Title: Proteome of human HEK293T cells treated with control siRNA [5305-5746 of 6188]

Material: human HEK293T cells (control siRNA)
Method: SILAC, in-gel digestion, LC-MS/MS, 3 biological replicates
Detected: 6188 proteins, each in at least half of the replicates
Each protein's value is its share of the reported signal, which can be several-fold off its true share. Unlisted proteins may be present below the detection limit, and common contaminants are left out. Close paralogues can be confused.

Gene name,Description,Share (ppm),Detected in
SELENOO,"Protein adenylyltransferase SelO, mitochondrial",2.7,2/3
SIK3,Serine/threonine-protein kinase SIK3,2.7,3/3
PLEKHF1,Pleckstrin homology domain-containing family F member 1,2.7,3/3
ECE1,Endothelin-converting enzyme 1,2.7,3/3
PANK2,"Pantothenate kinase 2, mitochondrial",2.7,3/3
ATRIP,ATR-interacting protein,2.7,3/3
PTPN12,Tyrosine-protein phosphatase non-receptor type 12,2.7,3/3
CLSPN,Claspin,2.7,2/3
NDUFAF1,"Complex I intermediate-associated protein 30, mitochondrial",2.7,3/3
PPT2,Lysosomal thioesterase PPT2,2.7,3/3
PGAP4,GPI-N-acetylgalactosamine transferase PGAP4,2.7,2/3
NDUFA11,NADH dehydrogenase [ubiquinone] 1 alpha subcomplex subunit 11,2.7,3/3
POGLUT2,Protein O-glucosyltransferase 2,2.7,3/3
FAM76A,Protein FAM76A,2.7,3/3
ABCB6,ATP-binding cassette sub-family B member 6,2.7,3/3
CTSL/CTSL3P/CTSK/…,Procathepsin L,2.7,2/3
CPSF4,Cleavage and polyadenylation specificity factor subunit 4,2.6,3/3
NSD1,"Histone-lysine N-methyltransferase, H3 lysine-36 specific",2.6,3/3
NF2,Merlin,2.6,3/3
NFKBIE,NF-kappa-B inhibitor epsilon,2.6,3/3
EZH2,Histone-lysine N-methyltransferase EZH2,2.6,3/3
ABLIM1,Actin-binding LIM protein 1,2.6,3/3
TGFBRAP1,Transforming growth factor-beta receptor-associated protein 1,2.6,3/3
CCDC9,Coiled-coil domain-containing protein 9,2.6,3/3
CNTRL,Centriolin,2.6,3/3
P3H3,Prolyl 3-hydroxylase 3,2.6,3/3
CDCA3,Cell division cycle-associated protein 3,2.6,3/3
LIN54,Protein lin-54 homolog,2.6,3/3
GAB1,GRB2-associated-binding protein 1,2.6,3/3
NAXD,ATP-dependent (S)-NAD(P)H-hydrate dehydratase,2.6,3/3
ASAP1,"Arf-GAP with SH3 domain, ANK repeat and PH domain-containing protein 1",2.6,3/3
PIAS4,E3 SUMO-protein ligase PIAS4,2.6,3/3
RBBP9,Serine hydrolase RBBP9,2.6,3/3
FITM2,Acyl-coenzyme A diphosphatase FITM2,2.6,3/3
GRK2,Beta-adrenergic receptor kinase 1,2.6,3/3
SLC30A6,Zinc transporter 6,2.6,3/3
EEF2K,Eukaryotic elongation factor 2 kinase,2.6,3/3
ARL13B,ADP-ribosylation factor-like protein 13B,2.6,3/3
CHCHD5,Coiled-coil-helix-coiled-coil-helix domain-containing protein 5,2.6,2/3
COL14A1,Collagen alpha-1(XIV) chain,2.6,3/3
MBIP,MAP3K12-binding inhibitory protein 1,2.6,3/3
LRCH3,DISP complex protein LRCH3,2.6,3/3
KLC3,Kinesin light chain 3,2.6,2/3
ZNF579,Zinc finger protein 579,2.6,3/3
TRAPPC2B/TRAPPC2,Trafficking protein particle complex subunit 2B,2.6,2/3
TMEM161B,Transmembrane protein 161B,2.6,3/3
MYADM,Myeloid-associated differentiation marker,2.6,3/3
NR2C2,Nuclear receptor subfamily 2 group C member 2,2.5,2/3
ZNF574,Zinc finger protein 574,2.5,3/3
SNX7,Sorting nexin-7,2.5,3/3
ACTR8,Actin-related protein 8,2.5,3/3
RAPGEF2,Rap guanine nucleotide exchange factor 2,2.5,3/3
TMEM30A,Cell cycle control protein 50A,2.5,2/3
TIMM22,Mitochondrial import inner membrane translocase subunit Tim22,2.5,3/3
ELL,RNA polymerase II elongation factor ELL,2.5,3/3
MON1A,Vacuolar fusion protein MON1 homolog A,2.5,3/3
SLC25A15,Mitochondrial ornithine transporter 1,2.5,3/3
TRIM5,Tripartite motif-containing protein 5,2.5,2/3
C3orf38,Uncharacterized protein C3orf38,2.5,3/3
SHPRH,E3 ubiquitin-protein ligase SHPRH,2.5,3/3
SIRT3,"NAD-dependent protein deacetylase sirtuin-3, mitochondrial",2.5,3/3
DYNC2LI1,Cytoplasmic dynein 2 light intermediate chain 1,2.5,3/3
TSR3,18S rRNA aminocarboxypropyltransferase,2.5,2/3
GABPB2,GA-binding protein subunit beta-2,2.5,3/3
EPHA2,Ephrin type-A receptor 2,2.5,3/3
DTL,Denticleless protein homolog,2.5,2/3
MGST1,Microsomal glutathione S-transferase 1,2.5,2/3
CNNM3,Metal transporter CNNM3,2.5,2/3
PODXL2,Podocalyxin-like protein 2,2.5,3/3
SLX9,Ribosome biogenesis protein SLX9 homolog,2.5,3/3
SIL1,Nucleotide exchange factor SIL1,2.5,3/3
EHMT2,Histone-lysine N-methyltransferase EHMT2,2.5,3/3
FGF2,Fibroblast growth factor 2,2.5,3/3
UPRT,Uracil phosphoribosyltransferase homolog,2.5,3/3
LDB1,LIM domain-binding protein 1,2.5,3/3
ACBD5,Acyl-CoA-binding domain-containing protein 5,2.5,3/3
TPPP,Tubulin polymerization-promoting protein,2.5,3/3
CCP110,Centriolar coiled-coil protein of 110 kDa,2.5,3/3
CLASRP,CLK4-associating serine/arginine rich protein,2.5,3/3
POLG2,DNA polymerase subunit gamma-2,2.4,3/3
WRN,Bifunctional 3'-5' exonuclease/ATP-dependent helicase WRN,2.4,3/3
CBX6,Chromobox protein homolog 6,2.4,3/3
FIGNL1,Fidgetin-like protein 1,2.4,3/3
H1-3,Histone H1.3,2.4,3/3
BLOC1S6,Biogenesis of lysosome-related organelles complex 1 subunit 6,2.4,2/3
DDHD2,Triacylglycerol hydrolase DDHD2,2.4,3/3
BRMS1,Breast cancer metastasis-suppressor 1,2.4,2/3
FASTKD1,"FAST kinase domain-containing protein 1, mitochondrial",2.4,3/3
GM2A,Ganglioside GM2 activator,2.4,3/3
EMC6,ER membrane protein complex subunit 6,2.4,2/3
DOP1B,Protein DOP1B,2.4,3/3
ERCC5,DNA excision repair protein ERCC-5,2.4,3/3
CNTNAP1,Contactin-associated protein 1,2.4,3/3
LPCAT3,Lysophospholipid acyltransferase 5,2.4,3/3
ERBIN,Erbin,2.4,3/3
TRAPPC10,Trafficking protein particle complex subunit 10,2.4,3/3
LMBR1,Limb region 1 protein homolog,2.4,3/3
ATF1/CREM,Cyclic AMP-dependent transcription factor ATF-1,2.4,3/3
MAGI1,"Membrane-associated guanylate kinase, WW and PDZ domain-containing protein 1",2.4,3/3
TMEM259,Membralin,2.4,2/3
NKAPD1,Uncharacterized protein NKAPD1,2.4,3/3
PLEKHA1,Pleckstrin homology domain-containing family A member 1,2.4,2/3
EFHD1,EF-hand domain-containing protein D1,2.4,3/3
ATP2C1,Calcium-transporting ATPase type 2C member 1,2.4,3/3
FAM114A1,Protein NOXP20,2.4,3/3
GDAP2,Ganglioside-induced differentiation-associated protein 2,2.4,3/3
MCAM,Cell surface glycoprotein MUC18,2.4,2/3
SMIM13,Small integral membrane protein 13,2.4,2/3
SLC1A3,Excitatory amino acid transporter 1,2.4,3/3
CDK19,Cyclin-dependent kinase 19,2.4,3/3
PKNOX1,Homeobox protein PKNOX1,2.4,3/3
BRCA1,Breast cancer type 1 susceptibility protein,2.3,3/3
CHCHD6,MICOS complex subunit MIC25,2.3,3/3
DMXL2,DmX-like protein 2,2.3,3/3
HPS3,BLOC-2 complex member HPS3,2.3,2/3
DHX35,Probable ATP-dependent RNA helicase DHX35,2.3,2/3
ROMO1,Reactive oxygen species modulator 1,2.3,2/3
TMEM263,Transmembrane protein 263,2.3,3/3
WASF3,Actin-binding protein WASF3,2.3,3/3
APOOL,MICOS complex subunit MIC27,2.3,3/3
EFNB1,Ephrin-B1,2.3,3/3
ZBTB2,Zinc finger and BTB domain-containing protein 2,2.3,3/3
P3H4,Endoplasmic reticulum protein SC65,2.3,3/3
NFAT5,Nuclear factor of activated T-cells 5,2.3,3/3
LDLR,Low-density lipoprotein receptor,2.3,3/3
UBR3,E3 ubiquitin-protein ligase UBR3,2.3,3/3
TNIP1,TNFAIP3-interacting protein 1,2.3,3/3
PXDNL,Probable oxidoreductase PXDNL,2.3,3/3
DOCK5,Dedicator of cytokinesis protein 5,2.3,3/3
BCOR,BCL-6 corepressor,2.3,3/3
AGPAT5,1-acyl-sn-glycerol-3-phosphate acyltransferase epsilon,2.3,3/3
ENDOG,"Endonuclease G, mitochondrial",2.3,3/3
PHLPP1,PH domain leucine-rich repeat-containing protein phosphatase 1,2.3,3/3
ZNF593,Zinc finger protein 593,2.3,2/3
LIN9,Protein lin-9 homolog,2.3,3/3
ETFRF1,Electron transfer flavoprotein regulatory factor 1,2.3,2/3
LDLRAP1,Low density lipoprotein receptor adapter protein 1,2.3,3/3
CDC37L1,Hsp90 co-chaperone Cdc37-like 1,2.3,3/3
RASA2,Ras GTPase-activating protein 2,2.2,3/3
PDK2,"[Pyruvate dehydrogenase (acetyl-transferring)] kinase isozyme 2, mitochondrial",2.2,3/3
PUS3,tRNA pseudouridine(38/39) synthase,2.2,3/3
ZFAND1,AN1-type zinc finger protein 1,2.2,3/3
GLRX2,"Glutaredoxin-2, mitochondrial",2.2,2/3
ABHD6,Monoacylglycerol lipase ABHD6,2.2,3/3
KANSL3,KAT8 regulatory NSL complex subunit 3,2.2,3/3
ATL1,Atlastin-1,2.2,2/3
MTMR14,"Phosphatidylinositol-3,5-bisphosphate 3-phosphatase MTMR14",2.2,3/3
ATAD3B,ATPase family AAA domain-containing protein 3B,2.2,3/3
SGPP1,Sphingosine-1-phosphate phosphatase 1,2.2,3/3
IFT122,Intraflagellar transport protein 122 homolog,2.2,3/3
MAF1,Repressor of RNA polymerase III transcription MAF1 homolog,2.2,3/3
ARL15,ADP-ribosylation factor-like protein 15,2.2,3/3
SSBP3,Single-stranded DNA-binding protein 3,2.2,3/3
ILRUN,Protein ILRUN,2.2,3/3
CUL9,Cullin-9,2.2,3/3
PPP3CB,Serine/threonine-protein phosphatase 2B catalytic subunit beta isoform,2.2,3/3
UTP6,U3 small nucleolar RNA-associated protein 6 homolog,2.2,3/3
GORAB,RAB6-interacting golgin,2.2,3/3
HIPK1,Homeodomain-interacting protein kinase 1,2.2,3/3
ZEB2,Zinc finger E-box-binding homeobox 2,2.2,3/3
TRAPPC6A,Trafficking protein particle complex subunit 6A,2.2,2/3
KPNA5,Importin subunit alpha-6,2.2,3/3
PALD1,Paladin,2.2,3/3
LAMB1,Laminin subunit beta-1,2.2,3/3
DHRS13,Dehydrogenase/reductase SDR family member 13,2.2,3/3
NCK2,Cytoplasmic protein NCK2,2.2,2/3
PNPLA2,Patatin-like phospholipase domain-containing protein 2,2.2,3/3
PTPRS,Receptor-type tyrosine-protein phosphatase S,2.2,3/3
WDCP,WD repeat and coiled-coil-containing protein,2.2,3/3
RAF1,RAF proto-oncogene serine/threonine-protein kinase,2.2,2/3
SLC44A2,Choline transporter-like protein 2,2.1,3/3
RAD51D,DNA repair protein RAD51 homolog 4,2.1,3/3
DNLZ,DNL-type zinc finger protein,2.1,2/3
PJA2,E3 ubiquitin-protein ligase Praja-2,2.1,3/3
SCAPER,S phase cyclin A-associated protein in the endoplasmic reticulum,2.1,3/3
GDE1,Glycerophosphodiester phosphodiesterase 1,2.1,3/3
FBXO30,F-box only protein 30,2.1,3/3
SLC39A11,Zinc transporter ZIP11,2.1,3/3
R3HDM1,R3H domain-containing protein 1,2.1,3/3
OIP5,Protein Mis18-beta,2.1,3/3
CEP85,Centrosomal protein of 85 kDa,2.1,3/3
LLPH,Protein LLP homolog,2.1,2/3
POSTN,Periostin,2.1,3/3
TLE1,Transducin-like enhancer protein 1,2.1,2/3
FKBP14,Peptidyl-prolyl cis-trans isomerase FKBP14,2.1,3/3
MFGE8,Lactadherin,2.1,3/3
ID4,DNA-binding protein inhibitor ID-4,2.1,2/3
BCL7C,B-cell CLL/lymphoma 7 protein family member C,2.1,2/3
MTO1,"5-taurinomethyluridine-[tRNA] synthase subunit MTO1, mitochondrial",2.1,2/3
ZCRB1,Zinc finger CCHC-type and RNA-binding motif-containing protein 1,2.1,3/3
GTF2H3,General transcription factor IIH subunit 3,2.1,2/3
AGO1/AGO4,Protein argonaute-1,2.1,3/3
ZNF706,Zinc finger protein 706,2.1,3/3
ZNF48,Zinc finger protein 48,2.1,2/3
RILPL1,RILP-like protein 1,2.1,2/3
LRRC8C,Volume-regulated anion channel subunit LRRC8C,2.1,3/3
TRAPPC9,Trafficking protein particle complex subunit 9,2.1,3/3
MAPKAPK2,MAP kinase-activated protein kinase 2,2.1,2/3
APPL2,DCC-interacting protein 13-beta,2.1,3/3
RBM4B,RNA-binding protein 4B,2.1,3/3
ELP6,Elongator complex protein 6,2,3/3
TYW5,tRNA wybutosine-synthesizing protein 5,2,2/3
MTURN,Maturin,2,3/3
CRADD,Death domain-containing protein CRADD,2,3/3
CCNL2,Cyclin-L2,2,3/3
DMAP1,DNA methyltransferase 1-associated protein 1,2,3/3
NQO1,NAD(P)H dehydrogenase [quinone] 1,2,3/3
STX16,Syntaxin-16,2,3/3
DMAC2L,"ATP synthase subunit s, mitochondrial",2,3/3
FAM83H,Protein FAM83H,2,2/3
DNAJB2,DnaJ homolog subfamily B member 2,2,3/3
TSC22D3,TSC22 domain family protein 3,2,3/3
TTPAL,Alpha-tocopherol transfer protein-like,2,2/3
PTPRJ,Receptor-type tyrosine-protein phosphatase eta,2,3/3
CEP44,Centrosomal protein of 44 kDa,2,2/3
ATG13,Autophagy-related protein 13,2,3/3
SLC12A9,Solute carrier family 12 member 9,2,3/3
DNAJC12,DnaJ homolog subfamily C member 12,2,3/3
LMCD1,LIM and cysteine-rich domains protein 1,2,3/3
CANT1,Soluble calcium-activated nucleotidase 1,2,3/3
MLLT3,Protein AF-9,2,2/3
AMBRA1,Activating molecule in BECN1-regulated autophagy protein 1,2,3/3
NIN,Ninein,2,3/3
OTUD5,OTU domain-containing protein 5,2,3/3
NDUFB1,NADH dehydrogenase [ubiquinone] 1 beta subcomplex subunit 1,2,3/3
DYNC2I1,Cytoplasmic dynein 2 intermediate chain 1,2,3/3
G6PC3,Glucose-6-phosphatase 3,2,2/3
SMIM7,Small integral membrane protein 7,2,3/3
PBLD,Phenazine biosynthesis-like domain-containing protein,2,3/3
AUH,"Methylglutaconyl-CoA hydratase, mitochondrial",2,3/3
THEM4,Acyl-coenzyme A thioesterase THEM4,2,3/3
STXBP4,Syntaxin-binding protein 4,2,2/3
PACS2,Phosphofurin acidic cluster sorting protein 2,2,3/3
ARMC10,Armadillo repeat-containing protein 10,2,3/3
TRIAP1,TP53-regulated inhibitor of apoptosis 1,2,2/3
UBN1,Ubinuclein-1,2,3/3
CTSZ,Cathepsin Z,2,2/3
ING2,Inhibitor of growth protein 2,2,3/3
BRIP1,Fanconi anemia group J protein,1.9,3/3
RNF181,E3 ubiquitin-protein ligase RNF181,1.9,2/3
FAM20B,Glycosaminoglycan xylosylkinase,1.9,3/3
WEE1,Wee1-like protein kinase,1.9,3/3
ACACB,Acetyl-CoA carboxylase 2,1.9,3/3
CFAP410,Cilia- and flagella-associated protein 410,1.9,3/3
PABIR1,PPP2R1A-PPP2R2A-interacting phosphatase regulator 1,1.9,3/3
PDLIM2,PDZ and LIM domain 2,1.9,3/3
CTIF,CBP80/20-dependent translation initiation factor,1.9,2/3
NAT1,Arylamine N-acetyltransferase 1,1.9,3/3
SIKE1,Suppressor of IKBKE 1,1.9,3/3
ESS2,Splicing factor ESS-2 homolog,1.9,3/3
DTWD2,tRNA-uridine aminocarboxypropyltransferase 2,1.9,3/3
TAF5L,TAF5-like RNA polymerase II p300/CBP-associated factor-associated factor 65 kDa subunit 5L,1.9,3/3
GPR89A/GPR89B,Golgi pH regulator A,1.9,3/3
COBLL1,Cordon-bleu protein-like 1,1.9,3/3
CACHD1,VWFA and cache domain-containing protein 1,1.9,3/3
BIN3,Bridging integrator 3,1.9,2/3
MSRB2,"Methionine-R-sulfoxide reductase B2, mitochondrial",1.9,2/3
PCIF1,mRNA (2'-O-methyladenosine-N(6)-)-methyltransferase,1.9,3/3
YIPF6,Protein YIPF6,1.9,3/3
PDSS2,All trans-polyprenyl-diphosphate synthase PDSS2,1.9,3/3
MTERF4,"Transcription termination factor 4, mitochondrial",1.9,2/3
ARFRP1,ADP-ribosylation factor-related protein 1,1.9,3/3
DYM,Dymeclin,1.9,2/3
ARHGEF40,Rho guanine nucleotide exchange factor 40,1.9,3/3
PRMT7,Protein arginine N-methyltransferase 7,1.9,2/3
AURKA,Aurora kinase A,1.9,3/3
NOL7,U3 small nucleolar RNA-associated protein NOL7,1.9,3/3
TXNDC15,Thioredoxin domain-containing protein 15,1.9,3/3
RNF220,E3 ubiquitin-protein ligase RNF220,1.9,3/3
SDHC,"Succinate dehydrogenase cytochrome b560 subunit, mitochondrial",1.9,2/3
SFR1,Swi5-dependent recombination DNA repair protein 1 homolog,1.9,3/3
PRKAB2,5'-AMP-activated protein kinase subunit beta-2,1.9,3/3
ECT2,Protein ECT2,1.9,3/3
MNX1,Motor neuron and pancreas homeobox protein 1,1.8,3/3
ZBTB40,Zinc finger and BTB domain-containing protein 40,1.8,3/3
GLT8D1,Glycosyltransferase 8 domain-containing protein 1,1.8,2/3
RFXAP,Regulatory factor X-associated protein,1.8,3/3
TTC38,Tetratricopeptide repeat protein 38,1.8,3/3
KDM5C/KDM5D,Lysine-specific demethylase 5C,1.8,3/3
PIK3R1,Phosphatidylinositol 3-kinase regulatory subunit alpha,1.8,3/3
RIPOR1,Rho family-interacting cell polarization regulator 1,1.8,2/3
DNAJC16,DnaJ homolog subfamily C member 16,1.8,2/3
GPAT3,Glycerol-3-phosphate acyltransferase 3,1.8,2/3
Mgu,Uroporphyrinogen-III synthase,1.8,3/3
FDFT1,Squalene synthase,1.8,3/3
GTPBP8,GTP-binding protein 8,1.8,3/3
CNEP1R1,Nuclear envelope phosphatase-regulatory subunit 1,1.8,2/3
KHNYN,Protein KHNYN,1.8,2/3
RIPK2,Receptor-interacting serine/threonine-protein kinase 2,1.8,3/3
SEC22A,Vesicle-trafficking protein SEC22a,1.8,3/3
ITGA4,Integrin alpha-4,1.8,3/3
TMEM177,Transmembrane protein 177,1.8,3/3
BCAR1,Breast cancer anti-estrogen resistance protein 1,1.8,2/3
RBKS,Ribokinase,1.8,3/3
APOBEC3C,DNA dC->dU-editing enzyme APOBEC-3C,1.8,3/3
MIDEAS,Mitotic deacetylase-associated SANT domain protein,1.8,3/3
BORCS8,BLOC-1-related complex subunit 8,1.8,2/3
TTYH3,Protein tweety homolog 3,1.8,3/3
VPS72,Vacuolar protein sorting-associated protein 72 homolog,1.8,3/3
FNDC3B,Fibronectin type III domain-containing protein 3B,1.8,3/3
IGF1R,Insulin-like growth factor 1 receptor,1.8,3/3
MLYCD,"Malonyl-CoA decarboxylase, mitochondrial",1.8,3/3
ITFG2,KICSTOR complex protein ITFG2,1.8,2/3
CTDNEP1,CTD nuclear envelope phosphatase 1,1.8,3/3
PHACTR2,Phosphatase and actin regulator 2,1.7,3/3
SH3D19,SH3 domain-containing protein 19,1.7,2/3
MT-ND4,NADH-ubiquinone oxidoreductase chain 4,1.7,3/3
SIRT6,NAD-dependent protein deacylase sirtuin-6,1.7,3/3
MORC3,MORC family CW-type zinc finger protein 3,1.7,2/3
AGPAT4,1-acyl-sn-glycerol-3-phosphate acyltransferase delta,1.7,2/3
FAM210A,Protein FAM210A,1.7,3/3
ZNFX1,NFX1-type zinc finger-containing protein 1,1.7,2/3
IGSF8,Immunoglobulin superfamily member 8,1.7,2/3
EDARADD,Ectodysplasin-A receptor-associated adapter protein,1.7,2/3
VPS41,Vacuolar protein sorting-associated protein 41 homolog,1.7,3/3
CENPO,Centromere protein O,1.7,3/3
QPCTL,Glutaminyl-peptide cyclotransferase-like protein,1.7,3/3
ZFAND6,AN1-type zinc finger protein 6,1.7,3/3
TRIM3,Tripartite motif-containing protein 3,1.7,3/3
SOS2,Son of sevenless homolog 2,1.7,2/3
PINX1/SOX7,PIN2/TERF1-interacting telomerase inhibitor 1,1.7,2/3
SCD5,Stearoyl-CoA desaturase 5,1.7,3/3
CCNY,Cyclin-Y,1.7,3/3
TRMT61B,"tRNA (adenine(58)-N(1))-methyltransferase, mitochondrial",1.7,2/3
FILIP1,Filamin-A-interacting protein 1,1.7,3/3
SUDS3,Sin3 histone deacetylase corepressor complex component SDS3,1.7,2/3
FAM83D,Protein FAM83D,1.7,3/3
REEP3,Receptor expression-enhancing protein 3,1.7,3/3
TAOK2,Serine/threonine-protein kinase TAO2,1.7,3/3
EME1,Structure-specific endonuclease subunit EME1,1.7,2/3
MED31,Mediator of RNA polymerase II transcription subunit 31,1.7,2/3
MKNK1,MAP kinase-interacting serine/threonine-protein kinase 1,1.7,2/3
PDF,"Peptide deformylase, mitochondrial",1.7,3/3
FAM98C,Protein FAM98C,1.7,3/3
BRF1,Transcription factor IIIB 90 kDa subunit,1.7,2/3
ENOSF1,Mitochondrial enolase superfamily member 1,1.7,3/3
SYF2,Pre-mRNA-splicing factor SYF2,1.7,3/3
FARP2,"FERM, ARHGEF and pleckstrin domain-containing protein 2",1.7,3/3
TOP3B,DNA topoisomerase 3-beta-1,1.7,2/3
CENPQ,Centromere protein Q,1.7,3/3
COL3A1,Collagen alpha-1(III) chain,1.7,3/3
ZNF22,Zinc finger protein 22,1.7,2/3
UBAP1,Ubiquitin-associated protein 1,1.7,2/3
WDR45,WD repeat domain phosphoinositide-interacting protein 4,1.6,2/3
KIF13A,Kinesin-like protein KIF13A,1.6,3/3
LRRC4B,Leucine-rich repeat-containing protein 4B,1.6,2/3
VPS37C,Vacuolar protein sorting-associated protein 37C,1.6,3/3
ELP5,Elongator complex protein 5,1.6,3/3
AP3M2,AP-3 complex subunit mu-2,1.6,3/3
TADA1,Transcriptional adapter 1,1.6,2/3
MBD2,Methyl-CpG-binding domain protein 2,1.6,3/3
NEU1,Sialidase-1,1.6,3/3
STARD10,START domain-containing protein 10,1.6,3/3
JMJD4,2-oxoglutarate and iron-dependent oxygenase JMJD4,1.6,3/3
KDM4B,Lysine-specific demethylase 4B,1.6,3/3
RBFA,"Putative ribosome-binding factor A, mitochondrial",1.6,2/3
PTDSS2,Phosphatidylserine synthase 2,1.6,3/3
INO80,Chromatin-remodeling ATPase INO80,1.6,2/3
CAMKK2,Calcium/calmodulin-dependent protein kinase kinase 2,1.6,3/3
ZHX1,Zinc fingers and homeoboxes protein 1,1.6,3/3
RAB3A,Ras-related protein Rab-3A,1.6,3/3
BCL9,B-cell CLL/lymphoma 9 protein,1.6,2/3
RSBN1,Lysine-specific demethylase 9,1.6,3/3
SLC7A6OS,Probable RNA polymerase II nuclear localization protein SLC7A6OS,1.6,3/3
KDM2A,Lysine-specific demethylase 2A,1.6,2/3
RECQL4,ATP-dependent DNA helicase Q4,1.6,2/3
MTFR1,Mitochondrial fission regulator 1,1.6,2/3
UIMC1,BRCA1-A complex subunit RAP80,1.6,3/3
PARP16,Protein mono-ADP-ribosyltransferase PARP16,1.6,3/3
HOMER2,Homer protein homolog 2,1.6,2/3
CNPY4,Protein canopy homolog 4,1.6,2/3
PDCD2,Programmed cell death protein 2,1.6,3/3
GABARAPL1,Gamma-aminobutyric acid receptor-associated protein-like 1,1.6,2/3
MSRB3,Methionine-R-sulfoxide reductase B3,1.6,3/3
TAPT1,Transmembrane anterior posterior transformation protein 1 homolog,1.6,3/3
XRCC3,DNA repair protein XRCC3,1.6,3/3
SNX24,Sorting nexin-24,1.6,3/3
GNG10,Guanine nucleotide-binding protein G(I)/G(S)/G(O) subunit gamma-10,1.6,2/3
TOP3A,DNA topoisomerase 3-alpha,1.6,2/3
TMPPE,Transmembrane protein with metallophosphoesterase domain,1.6,3/3
RTN4IP1,"NAD(P)H oxidoreductase RTN4IP1, mitochondrial",1.6,2/3
ABCA3,Phospholipid-transporting ATPase ABCA3,1.6,3/3
TRMU,Mitochondrial tRNA-specific 2-thiouridylase 1,1.6,3/3
TNFRSF10B,Tumor necrosis factor receptor superfamily member 10B,1.6,2/3
METAP1D,"Methionine aminopeptidase 1D, mitochondrial",1.6,3/3
TLK1,Serine/threonine-protein kinase tousled-like 1,1.6,2/3
MAP3K2,Mitogen-activated protein kinase kinase kinase 2,1.6,3/3
RFLNB,Refilin-B,1.5,3/3
SRSF8,Serine/arginine-rich splicing factor 8,1.5,2/3
VPS37A,Vacuolar protein sorting-associated protein 37A,1.5,3/3
XXYLT1,Xyloside xylosyltransferase 1,1.5,2/3
DHX33,ATP-dependent RNA helicase DHX33,1.5,2/3
SLC27A3,Long-chain fatty acid transport protein 3,1.5,2/3
SLC2A1,"Solute carrier family 2, facilitated glucose transporter member 1",1.5,3/3
KIAA1191,Putative monooxygenase p33MONOX,1.5,3/3
FGD1,"FYVE, RhoGEF and PH domain-containing protein 1",1.5,3/3
DOCK4,Dedicator of cytokinesis protein 4,1.5,3/3
MED10,Mediator of RNA polymerase II transcription subunit 10,1.5,2/3
USP25,Ubiquitin carboxyl-terminal hydrolase 25,1.5,2/3
DDB2,DNA damage-binding protein 2,1.5,3/3
SORBS3,Vinexin,1.5,2/3
FANCA,Fanconi anemia group A protein,1.5,3/3
KAT6A,Histone acetyltransferase KAT6A,1.5,3/3
TANC2,Protein TANC2,1.5,3/3
CLK2,Dual specificity protein kinase CLK2,1.5,2/3
SLC46A1,Proton-coupled folate transporter,1.5,3/3
ARHGAP19,Rho GTPase-activating protein 19,1.5,2/3
SH3GL2,Endophilin-A1,1.5,2/3
TMEM179B,Transmembrane protein 179B,1.5,2/3
TRIM32,E3 ubiquitin-protein ligase TRIM32,1.5,3/3
NOL12,Nucleolar protein 12,1.5,3/3
BAP1,Ubiquitin carboxyl-terminal hydrolase BAP1,1.5,3/3
CCNT2,Cyclin-T2,1.5,3/3
EHMT1,Histone-lysine N-methyltransferase EHMT1,1.5,2/3
FARP1,"FERM, ARHGEF and pleckstrin domain-containing protein 1",1.5,2/3
VPS13B,Intermembrane lipid transfer protein VPS13B,1.5,3/3
NPHP3,Nephrocystin-3,1.5,3/3
ATP7B,Copper-transporting ATPase 2,1.5,3/3
MAGI3,"Membrane-associated guanylate kinase, WW and PDZ domain-containing protein 3",1.5,3/3
TMBIM6,Bax inhibitor 1,1.5,3/3
SNX11,Sorting nexin-11,1.5,3/3
PLA2G15,Lysosomal phospholipase A and acyltransferase,1.5,2/3
KCTD3,BTB/POZ domain-containing protein KCTD3,1.5,2/3
COL1A1,Collagen alpha-1(I) chain,1.5,2/3
SH2B1,SH2B adapter protein 1,1.5,3/3
BEND3,BEN domain-containing protein 3,1.5,3/3
ARHGDIB,Rho GDP-dissociation inhibitor 2,1.5,3/3
CCDC90B,"Coiled-coil domain-containing protein 90B, mitochondrial",1.5,2/3
TSPYL2,Testis-specific Y-encoded-like protein 2,1.5,3/3
NDUFB2,"NADH dehydrogenase [ubiquinone] 1 beta subcomplex subunit 2, mitochondrial",1.4,2/3
NKIRAS2,NF-kappa-B inhibitor-interacting Ras-like protein 2,1.4,2/3
PAFAH2,"Platelet-activating factor acetylhydrolase 2, cytoplasmic",1.4,3/3
GPN2,GPN-loop GTPase 2,1.4,3/3
SLC41A3,Solute carrier family 41 member 3,1.4,2/3
PSEN2,Presenilin-2,1.4,3/3
MCRIP2,MAPK regulated corepressor interacting protein 2,1.4,2/3
IMP3,U3 small nucleolar ribonucleoprotein protein IMP3,1.4,3/3
TSHZ3,Teashirt homolog 3,1.4,3/3
URGCP,Up-regulator of cell proliferation,1.4,3/3
MELK,Maternal embryonic leucine zipper kinase,1.4,3/3
ARNT,Aryl hydrocarbon receptor nuclear translocator,1.4,3/3
TEFM,"Transcription elongation factor, mitochondrial",1.4,3/3